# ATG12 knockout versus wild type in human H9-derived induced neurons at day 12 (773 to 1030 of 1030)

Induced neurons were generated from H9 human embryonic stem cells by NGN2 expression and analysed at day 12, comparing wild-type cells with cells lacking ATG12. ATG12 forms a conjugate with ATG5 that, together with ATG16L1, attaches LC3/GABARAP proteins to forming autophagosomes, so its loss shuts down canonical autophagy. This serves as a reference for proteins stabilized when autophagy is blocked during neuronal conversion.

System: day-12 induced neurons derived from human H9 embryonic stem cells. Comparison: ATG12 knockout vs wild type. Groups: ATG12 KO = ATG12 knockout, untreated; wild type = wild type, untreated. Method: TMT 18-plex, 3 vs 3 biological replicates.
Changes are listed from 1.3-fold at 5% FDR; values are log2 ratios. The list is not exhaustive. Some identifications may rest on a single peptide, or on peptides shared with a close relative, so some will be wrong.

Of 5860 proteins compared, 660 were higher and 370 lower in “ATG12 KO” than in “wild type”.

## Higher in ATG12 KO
- BCAT2, Branched-chain-amino-acid aminotransferase, mitochondrial | +0.5, 3/3 agree
- PLOD2, Procollagen-lysine,2-oxoglutarate 5-dioxygenase 2 | +0.5, 3/3 agree
- TMEM97, Sigma intracellular receptor 2 | +0.5, 3/3 agree
- SARM1, NAD(+) hydrolase SARM1 | +0.5, 3/3 agree
- SCP2, Sterol carrier protein 2 | +0.5, 3/3 agree
- SULF2, Extracellular sulfatase Sulf-2 | +0.5, 3/3 agree
- TOMM40, Mitochondrial import receptor subunit TOM40 homolog | +0.5, 3/3 agree
- DAZAP1, DAZ-associated protein 1 | +0.5, 3/3 agree
- RETREG3, Reticulophagy regulator 3 | +0.5, 3/3 agree
- PURA, Transcriptional activator protein Pur-alpha | +0.5, 3/3 agree
- MYDGF, Myeloid-derived growth factor | +0.5, 3/3 agree
- GNAI1, Guanine nucleotide-binding protein G(i) subunit alpha-1 | +0.5, 3/3 agree
- ALG11, GDP-Man:Man(3)GlcNAc(2)-PP-Dol alpha-1,2-mannosyltransferase | +0.5, 3/3 agree
- CHPF, Chondroitin sulfate synthase 2 | +0.5, 3/3 agree
- HAUS4, HAUS augmin-like complex subunit 4 | +0.5, 3/3 agree
- SCCPDH, Saccharopine dehydrogenase-like oxidoreductase | +0.5, 3/3 agree
- COPS6, COP9 signalosome complex subunit 6 | +0.5, 3/3 agree
- RPS17, Small ribosomal subunit protein eS17 | +0.5, 3/3 agree
- ANKRD52, Serine/threonine-protein phosphatase 6 regulatory ankyrin repeat subunit C | +0.5, 3/3 agree
- SEC62, Translocation protein SEC62 | +0.5, 3/3 agree
- RBBP4, Histone-binding protein RBBP4 | +0.5, 3/3 agree
- SLC25A10, Mitochondrial dicarboxylate carrier | +0.5, 3/3 agree
- INPP5K, Inositol polyphosphate 5-phosphatase K | +0.5, 3/3 agree
- RRM1, Ribonucleoside-diphosphate reductase large subunit | +0.5, 3/3 agree
- FAM98A, Protein FAM98A | +0.5, 3/3 agree
- PGP, Glycerol-3-phosphate phosphatase | +0.5, 3/3 agree
- TXNDC15, Thioredoxin domain-containing protein 15 | +0.5, 3/3 agree
- SERPINI1, Neuroserpin | +0.5, 3/3 agree
- GCAT, 2-amino-3-ketobutyrate coenzyme A ligase, mitochondrial | +0.5, 3/3 agree
- CTCF, Transcriptional repressor CTCF | +0.5, 3/3 agree
- GALNT17, Polypeptide N-acetylgalactosaminyltransferase 17 | +0.5, 3/3 agree
- SUMF2, Inactive C-alpha-formylglycine-generating enzyme 2 | +0.5, 3/3 agree
- MGAT1, Alpha-1,3-mannosyl-glycoprotein 2-beta-N-acetylglucosaminyltransferase | +0.5, 3/3 agree
- CENPF, Centromere protein F | +0.5, 3/3 agree
- MRPL27, Large ribosomal subunit protein bL27m | +0.5, 3/3 agree
- UQCRH, Cytochrome b-c1 complex subunit 6, mitochondrial | +0.5, 3/3 agree
- NLRP2, NACHT, LRR and PYD domains-containing protein 2 | +0.5, 3/3 agree
- RBPJ, Recombining binding protein suppressor of hairless | +0.5, 3/3 agree
- UXS1, UDP-glucuronic acid decarboxylase 1 | +0.5, 3/3 agree
- HK2, Hexokinase-2 | +0.5, 3/3 agree
- TM9SF1, E9PSI1_HUMAN Transmembrane 9 superfamily member 1 | +0.5, 3/3 agree
- SCAF4, SR-related and CTD-associated factor 4 | +0.5, 3/3 agree
- CRTAP, Cartilage-associated protein | +0.5, 3/3 agree
- SARS, Q5T5C7_HUMAN Serine--tRNA ligase, cytoplasmic | +0.5, 3/3 agree
- AGPS, Alkyldihydroxyacetonephosphate synthase, peroxisomal | +0.5, 3/3 agree
- TBL1XR1, F-box-like/WD repeat-containing protein TBL1XR1 | +0.5, 3/3 agree
- KIF11, Kinesin-like protein KIF11 | +0.5, 3/3 agree
- DESI2, Deubiquitinase DESI2 | +0.5, 3/3 agree
- AGPAT4, 1-acyl-sn-glycerol-3-phosphate acyltransferase delta | +0.5, 3/3 agree
- NEUROD1, Neurogenic differentiation factor 1 | +0.5, 3/3 agree
- LMOD1, Leiomodin-1 | +0.5, 3/3 agree
- SUSD2, Sushi domain-containing protein 2 | +0.5, 3/3 agree
- MRPS9, Small ribosomal subunit protein uS9m | +0.5, 3/3 agree
- LAMTOR2, Ragulator complex protein LAMTOR2 | +0.5, 3/3 agree
- ADAM10, Disintegrin and metalloproteinase domain-containing protein 10 | +0.5, 3/3 agree
- SYVN1, E3 ubiquitin-protein ligase synoviolin | +0.5, 3/3 agree
- ATL1, Atlastin-1 | +0.5, 3/3 agree
- DCHS1, Protocadherin-16 | +0.5, 3/3 agree
- NDST1, Bifunctional heparan sulfate N-deacetylase/N-sulfotransferase 1 | +0.5, 3/3 agree
- GPC1, Glypican-1 | +0.5, 3/3 agree
- DNAJC3, DnaJ homolog subfamily C member 3 | +0.5, 3/3 agree
- RETSAT, All-trans-retinol 13,14-reductase | +0.5, 3/3 agree
- CYB5R3, NADH-cytochrome b5 reductase 3 | +0.5, 3/3 agree
- CBS, Cystathionine beta-synthase | +0.5, 3/3 agree
- MID1, E3 ubiquitin-protein ligase Midline-1 | +0.5, 3/3 agree
- RPS8, Small ribosomal subunit protein eS8 | +0.5, 3/3 agree
- POGLUT2, Protein O-glucosyltransferase 2 | +0.5, 3/3 agree
- GALNT16, Polypeptide N-acetylgalactosaminyltransferase 16 | +0.5, 3/3 agree
- IRGQ, Immunity-related GTPase family Q protein | +0.5, 3/3 agree
- SNX5, Sorting nexin-5 | +0.5, 3/3 agree
- PHB2, Prohibitin-2 | +0.5, 3/3 agree
- CAPZA1, F-actin-capping protein subunit alpha-1 | +0.5, 3/3 agree
- SLC29A1, Equilibrative nucleoside transporter 1 | +0.5, 3/3 agree
- RARS1, Arginine--tRNA ligase, cytoplasmic | +0.5, 3/3 agree
- SORBS2, Sorbin and SH3 domain-containing protein 2 | +0.5, 3/3 agree
- PRC1, Protein regulator of cytokinesis 1 | +0.5, 3/3 agree
- RIOX1, Ribosomal oxygenase 1 | +0.5, 3/3 agree
- ATP1A1, Sodium/potassium-transporting ATPase subunit alpha-1 | +0.5, 3/3 agree
- HADHA, Trifunctional enzyme subunit alpha, mitochondrial | +0.5, 3/3 agree
- NXF1, Nuclear RNA export factor 1 | +0.5, 3/3 agree
- RPLP0, Large ribosomal subunit protein uL10 | +0.5, 3/3 agree
- ILVBL, 2-hydroxyacyl-CoA lyase 2 | +0.5, 3/3 agree
- LIMK1, LIM domain kinase 1 | +0.5, 3/3 agree
- ACADSB, Short/branched chain specific acyl-CoA dehydrogenase, mitochondrial | +0.5, 3/3 agree
- RETREG2, Reticulophagy regulator 2 | +0.5, 3/3 agree
- TMEM167A, Protein kish-A | +0.5, 3/3 agree
- SNRNP40, U5 small nuclear ribonucleoprotein 40 kDa protein | +0.5, 3/3 agree
- SPCS2, Signal peptidase complex subunit 2 | +0.4, 3/3 agree
- PHF6, PHD finger protein 6 | +0.4, 3/3 agree
- HCCS, Holocytochrome c-type synthase | +0.4, 3/3 agree
- GPD2, Glycerol-3-phosphate dehydrogenase, mitochondrial | +0.4, 3/3 agree
- SLC41A3, Solute carrier family 41 member 3 | +0.4, 3/3 agree
- CRAT, Carnitine O-acetyltransferase | +0.4, 3/3 agree
- TRIP13, Pachytene checkpoint protein 2 homolog | +0.4, 3/3 agree
- TMEM164, Transmembrane protein 164 | +0.4, 3/3 agree
- PRPF19, Pre-mRNA-processing factor 19 | +0.4, 3/3 agree
- ACBD5, Acyl-CoA-binding domain-containing protein 5 | +0.4, 3/3 agree
- ACTR1B, Beta-centractin | +0.4, 3/3 agree
- UQCRC1, Cytochrome b-c1 complex subunit 1, mitochondrial | +0.4, 3/3 agree
- ME1, NADP-dependent malic enzyme | +0.4, 3/3 agree
- TMEM33, Transmembrane protein 33 | +0.4, 3/3 agree
- TOP2A, DNA topoisomerase 2-alpha | +0.4, 3/3 agree
- IKBIP, Inhibitor of nuclear factor kappa-B kinase-interacting protein | +0.4, 3/3 agree
- PAAF1, Proteasomal ATPase-associated factor 1 | +0.4, 3/3 agree
- GNPDA1, Glucosamine-6-phosphate deaminase 1 | +0.4, 3/3 agree
- TRIM71, E3 ubiquitin-protein ligase TRIM71 | +0.4, 3/3 agree
- TOMM40L, Mitochondrial import receptor subunit TOM40B | +0.4, 3/3 agree
- P3H1, Prolyl 3-hydroxylase 1 | +0.4, 3/3 agree
- ANXA7, Annexin A7 | +0.4, 3/3 agree
- BRCC3, Lys-63-specific deubiquitinase BRCC36 | +0.4, 3/3 agree
- C8orf82, UPF0598 protein C8orf82 | +0.4, 3/3 agree
- TIMM23, Mitochondrial import inner membrane translocase subunit Tim23 | +0.4, 3/3 agree
- SDF2, Stromal cell-derived factor 2 | +0.4, 3/3 agree
- ANXA6, Annexin A6 | +0.4, 3/3 agree
- BCAM, Basal cell adhesion molecule | +0.4, 3/3 agree
- MRPL20, Large ribosomal subunit protein bL20m | +0.4, 3/3 agree
- HDHD3, Haloacid dehalogenase-like hydrolase domain-containing protein 3 | +0.4, 3/3 agree
- TMED9, Transmembrane emp24 domain-containing protein 9 | +0.4, 3/3 agree
- RPS11, Small ribosomal subunit protein uS17 | +0.4, 3/3 agree
- WDR1, WD repeat-containing protein 1 | +0.4, 3/3 agree
- MT-ND1, NADH-ubiquinone oxidoreductase chain 1 | +0.4, 3/3 agree
- NFS1, Cysteine desulfurase | +0.4, 3/3 agree
- PI4K2A, Phosphatidylinositol 4-kinase type 2-alpha | +0.4, 3/3 agree
- ATP6V1G1, V-type proton ATPase subunit G 1 | +0.4, 3/3 agree
- NARS2, Asparaginyl-tRNA synthetase | +0.4, 3/3 agree
- DHCR7, 7-dehydrocholesterol reductase | +0.4, 3/3 agree
- SCRN2, Secernin-2 | +0.4, 3/3 agree
- ASMTL, Probable bifunctional dTTP/UTP pyrophosphatase/methyltransferase protein | +0.4, 3/3 agree
- SCFD1, Sec1 family domain-containing protein 1 | +0.4, 3/3 agree
- HK1, Hexokinase-1 | +0.4, 3/3 agree
- GGT7, Glutathione hydrolase 7 | +0.4, 3/3 agree
- GNAI2, Guanine nucleotide-binding protein G(i) subunit alpha-2 | +0.4, 3/3 agree
- SFRP1, Secreted frizzled-related protein 1 | +0.4, 3/3 agree
- PIGS, GPI-anchor transamidase component PIGS | +0.4, 3/3 agree
- ATP5PO, ATP synthase peripheral stalk subunit OSCP, mitochondrial | +0.4, 3/3 agree
- PEX11B, Peroxisomal membrane protein 11B | +0.4, 3/3 agree
- B3GLCT, Beta-1,3-glucosyltransferase | +0.4, 3/3 agree
- DLGAP5, Disks large-associated protein 5 | +0.4, 3/3 agree
- COLGALT1, Procollagen galactosyltransferase 1 | +0.4, 3/3 agree
- DDX4, Probable ATP-dependent RNA helicase DDX4 | +0.4, 3/3 agree
- EEF1E1, Eukaryotic translation elongation factor 1 epsilon-1 | +0.4, 3/3 agree
- STARD3NL, STARD3 N-terminal-like protein | +0.4, 3/3 agree
- MAPK11, Mitogen-activated protein kinase 11 | +0.4, 3/3 agree
- PIBF1, Progesterone-induced-blocking factor 1 | +0.4, 3/3 agree
- SLC35C1, GDP-fucose transporter 1 | +0.4, 3/3 agree
- SERPINH1, Serpin H1 | +0.4, 3/3 agree
- DHFR, Dihydrofolate reductase | +0.4, 3/3 agree
- GSTM3, Glutathione S-transferase Mu 3 | +0.4, 3/3 agree
- NCEH1, Neutral cholesterol ester hydrolase 1 | +0.4, 3/3 agree
- SRP9, Signal recognition particle 9 kDa protein | +0.4, 3/3 agree
- HMOX2, Heme oxygenase 2 | +0.4, 3/3 agree
- MMGT1, ER membrane protein complex subunit 5 | +0.4, 3/3 agree
- CNTN1, Contactin-1 | +0.4, 3/3 agree
- NLN, Neurolysin, mitochondrial | +0.4, 3/3 agree
- ANGPTL2, Angiopoietin-related protein 2 | +0.4, 3/3 agree
- NBAS, NBAS subunit of NRZ tethering complex | +0.4, 3/3 agree
- REEP2, Receptor expression-enhancing protein 2 | +0.4, 3/3 agree
- MCUB, Calcium uniporter regulatory subunit MCUb, mitochondrial | +0.4, 3/3 agree
- ST3GAL5, Lactosylceramide alpha-2,3-sialyltransferase | +0.4, 3/3 agree
- CMC1, COX assembly mitochondrial protein homolog | +0.4, 3/3 agree
- CHSY1, Chondroitin sulfate synthase 1 | +0.4, 3/3 agree
- ARL6IP1, ADP-ribosylation factor-like protein 6-interacting protein 1 | +0.4, 3/3 agree
- STOM, Stomatin | +0.4, 3/3 agree
- PGAM5, Serine/threonine-protein phosphatase PGAM5, mitochondrial | +0.4, 3/3 agree
- ARPC1B, Actin-related protein 2/3 complex subunit 1B | +0.4, 3/3 agree
- LRRC49, Leucine-rich repeat-containing protein 49 | +0.4, 3/3 agree
- TECPR2, Tectonin beta-propeller repeat-containing protein 2 | +0.4, 3/3 agree
- FBXO45, F-box/SPRY domain-containing protein 1 | +0.4, 3/3 agree
- MTFP1, Mitochondrial fission process protein 1 | +0.4, 3/3 agree
- IGF2R, Cation-independent mannose-6-phosphate receptor | +0.4, 3/3 agree
- GALE, UDP-glucose 4-epimerase | +0.4, 3/3 agree
- EPPK1, Epiplakin | +0.4, 3/3 agree
- FUT8, Alpha-(1,6)-fucosyltransferase | +0.4, 3/3 agree
- TYMS, Thymidylate synthase | +0.4, 3/3 agree
- TUBB2A, Tubulin beta-2A chain | +0.4, 3/3 agree
- UHRF1, E3 ubiquitin-protein ligase UHRF1 | +0.4, 3/3 agree
- CXXC1, CXXC-type zinc finger protein 1 | +0.4, 3/3 agree
- SMAD2, Mothers against decapentaplegic homolog 2 | +0.4, 3/3 agree
- CHAF1B, Chromatin assembly factor 1 subunit B | +0.4, 3/3 agree
- GOLM2, Protein GOLM2 | +0.4, 3/3 agree
- HACD3, Very-long-chain (3R)-3-hydroxyacyl-CoA dehydratase 3 | +0.4, 3/3 agree
- STRAP, Serine-threonine kinase receptor-associated protein | +0.4, 3/3 agree
- DOCK10, Dedicator of cytokinesis protein 10 | +0.4, 3/3 agree
- SFMBT1, Scm-like with four MBT domains protein 1 | +0.4, 3/3 agree
- TMEM68, DGAT1/2-independent enzyme synthesizing storage lipids | +0.4, 3/3 agree
- DHRS7, Dehydrogenase/reductase SDR family member 7 | +0.4, 3/3 agree
- TAF10, Transcription initiation factor TFIID subunit 10 | +0.4, 3/3 agree
- RPN1, Dolichyl-diphosphooligosaccharide--protein glycosyltransferase subunit 1 | +0.4, 3/3 agree
- SCO2, Protein SCO2 homolog, mitochondrial | +0.4, 3/3 agree
- PCBD2, Pterin-4-alpha-carbinolamine dehydratase 2 | +0.4, 3/3 agree
- TPST1, Protein-tyrosine sulfotransferase 1 | +0.4, 3/3 agree
- ABHD16A, Phosphatidylserine lipase ABHD16A | +0.4, 3/3 agree
- ALDH2, Aldehyde dehydrogenase, mitochondrial | +0.4, 3/3 agree
- SACM1L, Phosphatidylinositol-3-phosphatase SAC1 | +0.4, 3/3 agree
- ABHD10, Palmitoyl-protein thioesterase ABHD10, mitochondrial | +0.4, 3/3 agree
- MAN2B2, Epididymis-specific alpha-mannosidase | +0.4, 3/3 agree
- EPHB2, Ephrin type-B receptor 2 | +0.4, 3/3 agree
- YBEY, Endoribonuclease YbeY | +0.4, 3/3 agree
- METAP1D, Methionine aminopeptidase 1D, mitochondrial | +0.4, 3/3 agree
- AP2B1, AP-2 complex subunit beta | +0.4, 3/3 agree
- ALG2, Alpha-1,3/1,6-mannosyltransferase ALG2 | +0.4, 3/3 agree
- KCTD8, BTB/POZ domain-containing protein KCTD8 | +0.4, 3/3 agree
- KIF22, Kinesin-like protein KIF22 | +0.4, 3/3 agree
- NDUFAF3, NADH dehydrogenase [ubiquinone] 1 alpha subcomplex assembly factor 3 | +0.4, 3/3 agree
- TMED2, Transmembrane emp24 domain-containing protein 2 | +0.4, 3/3 agree
- FLII, Protein flightless-1 homolog | +0.4, 3/3 agree
- EXOC7, Exocyst complex component 7 | +0.4, 3/3 agree
- NDUFA6, NADH dehydrogenase [ubiquinone] 1 alpha subcomplex subunit 6 | +0.4, 3/3 agree
- NUBP2, Cytosolic Fe-S cluster assembly factor NUBP2 | +0.4, 3/3 agree
- CLGN, Calmegin | +0.4, 3/3 agree
- EMC2, ER membrane protein complex subunit 2 | +0.4, 3/3 agree
- DPP7, Dipeptidyl peptidase 2 | +0.4, 3/3 agree
- PRAF2, PRA1 family protein 2 | +0.4, 3/3 agree
- RFC4, Replication factor C subunit 4 | +0.4, 3/3 agree
- UBN2, Ubinuclein-2 | +0.4, 3/3 agree
- TMED4, Transmembrane emp24 domain-containing protein 4 | +0.4, 3/3 agree
- DNAJC10, DnaJ homolog subfamily C member 10 | +0.4, 3/3 agree
- FAT1, Protocadherin Fat 1 | +0.4, 3/3 agree
- SETD1A, Histone-lysine N-methyltransferase SETD1A | +0.4, 3/3 agree
- ORMDL3, ORM1-like protein 3 | +0.4, 3/3 agree
- CRBN, Protein cereblon | +0.4, 3/3 agree
- CAPN5, Calpain-5 | +0.4, 3/3 agree
- VDAC2, Non-selective voltage-gated ion channel VDAC2 | +0.4, 3/3 agree
- MARK1, Serine/threonine-protein kinase MARK1 | +0.4, 3/3 agree
- PPP6C, Serine/threonine-protein phosphatase 6 catalytic subunit | +0.4, 3/3 agree
- PRKX, cAMP-dependent protein kinase catalytic subunit PRKX | +0.4, 3/3 agree
- ATP5B, F8W0P7_HUMAN ATP synthase subunit beta, mitochondrial | +0.4, 3/3 agree
- CLPB, Mitochondrial disaggregase | +0.4, 3/3 agree
- LRRC8B, Volume-regulated anion channel subunit LRRC8B | +0.4, 3/3 agree
- DNAJC16, DnaJ homolog subfamily C member 16 | +0.4, 3/3 agree
- FAHD1, Oxaloacetate tautomerase FAHD1, mitochondrial | +0.4, 3/3 agree
- SYNE2, Nesprin-2 | +0.4, 3/3 agree
- FARSA, Phenylalanine--tRNA ligase alpha subunit | +0.4, 3/3 agree
- MGST2, Microsomal glutathione S-transferase 2 | +0.4, 3/3 agree
- RRAS, Ras-related protein R-Ras | +0.4, 3/3 agree
- MPST, 3-mercaptopyruvate sulfurtransferase | +0.4, 3/3 agree
- ENTPD6, Ectonucleoside triphosphate diphosphohydrolase 6 | +0.4, 3/3 agree
- COQ5, 2-methoxy-6-polyprenyl-1,4-benzoquinol methylase, mitochondrial | +0.4, 3/3 agree
- ERLIN1, Erlin-1 | +0.4, 3/3 agree
- TMEM230, Transmembrane protein 230 | +0.4, 3/3 agree
- CYP2U1, Cytochrome P450 2U1 | +0.4, 3/3 agree
- SIGMAR1, Sigma non-opioid intracellular receptor 1 | +0.4, 3/3 agree
- ATP9B, Probable phospholipid-transporting ATPase IIB | +0.4, 3/3 agree
- PNO1, RNA-binding protein PNO1 | +0.4, 3/3 agree
- TIMM21, Mitochondrial import inner membrane translocase subunit Tim21 | +0.4, 3/3 agree
- ODR4, Protein odr-4 homolog | +0.4, 3/3 agree
- DHRS1, Dehydrogenase/reductase SDR family member 1 | +0.4, 3/3 agree
- ALDH3A2, Aldehyde dehydrogenase family 3 member A2 | +0.4, 3/3 agree
- EIF2AK3, Eukaryotic translation initiation factor 2-alpha kinase 3 | +0.4, 3/3 agree
- PAFAH1B1, Platelet-activating factor acetylhydrolase IB subunit beta | +0.4, 3/3 agree
- LMAN1, Protein ERGIC-53 | +0.4, 3/3 agree
- TMX3, Protein disulfide-isomerase TMX3 | +0.4, 3/3 agree
- MARCHF5, E3 ubiquitin-protein ligase MARCHF5 | +0.4, 3/3 agree
- NLGN2, Neuroligin-2 | +0.4, 3/3 agree
- ACOT2, Acyl-coenzyme A thioesterase 2, mitochondrial | +0.4, 3/3 agree
- MRPL13, Large ribosomal subunit protein uL13m | +0.4, 3/3 agree
- P4HA1, Prolyl 4-hydroxylase subunit alpha-1 | +0.4, 3/3 agree
- PDK1, [Pyruvate dehydrogenase (acetyl-transferring)] kinase isozyme 1, mitochondrial | +0.4, 3/3 agree